## Phosphoserine aminotransferase 2, chloroplastic (PSAT2), Arabidopsis thaliana [Q9SHP0]

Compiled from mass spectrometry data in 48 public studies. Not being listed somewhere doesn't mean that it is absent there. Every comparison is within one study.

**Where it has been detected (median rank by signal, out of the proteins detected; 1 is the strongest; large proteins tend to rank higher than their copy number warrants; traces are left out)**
- cell suspension culture; no. 700 of 4800 (1 study)
- root; no. 850 of 4800 (7 studies, 550 to 1600)
- leaf; no. 980 of 3100 (7 studies, 580 to 2100)
- shoot; no. 1200 of 4400 (5 studies, 630 to 2200)
- whole plant; no. 1300 of 4600 (5 studies, 1200 to 2900)
- mature pollen; no. 1200 of 3700 (1 study)
- seedling; no. 1300 of 3800 (16 studies, middle half 1100 to 1800)
- cultured cells; no. 1300 of 3500 (3 studies, 1100 to 2600)
- seedling (Arabidopsis thaliana with Actinacidiphila bryophytorum); no. 1200 of 2400 (1 study)
- rosette; no. 1400 of 3100 (4 studies, 840 to 2700)
- seedling (Arabidopsis thaliana with Actinacidiphila cocklensis); no. 1200 of 2400 (1 study)
- seed; no. 3100 of 7800 (1 study)
- leaf epidermis; no. 2500 of 3700 (1 study)

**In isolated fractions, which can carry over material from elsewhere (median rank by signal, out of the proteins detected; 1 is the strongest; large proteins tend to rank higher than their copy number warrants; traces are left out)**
- cell suspension culture, soluble fraction; no. 1700 of 6000 (1 study)

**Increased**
- leaves of hydroponically grown Arabidopsis thaliana plants carrying dexamethasone-inducible Agrobacterium ipt (DEX:IPT) | cold (5 °C, 7 days) at low light vs 20 °C at standard light, both with dexamethasone | 2.2×
- roots of Arabidopsis thaliana seedlings | G. diazotrophicus PAL5 volatiles (21 days) vs no volatiles | 1.8× (n=3)
- whole seedlings of Arabidopsis thaliana Col-0 grown 3 days in the dark | 24 h white light vs 0 h (etiolated) | 1.6× (n=3)
- whole seedlings of Arabidopsis thaliana Col-0 grown 3 days in the dark | 48 h white light vs 0 h (etiolated) | 2.1× (n=3)
- whole seedlings of Arabidopsis thaliana Col-0 grown 3 days in the dark | 72 h white light vs 0 h (etiolated) | 3× (n=3)
- whole seedlings of Arabidopsis thaliana Col-0 grown 3 days in the dark | 96 h white light vs 0 h (etiolated) | 3.3× (n=3)

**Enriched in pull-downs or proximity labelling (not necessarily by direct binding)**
- anti-FLAG pull-downs from leaves of Arabidopsis thaliana Col-0 plants | FLAG-His-ZTL decoy pull-down vs FLAG-His-GFP pull-down | quantified only in ZTL decoy (n=3)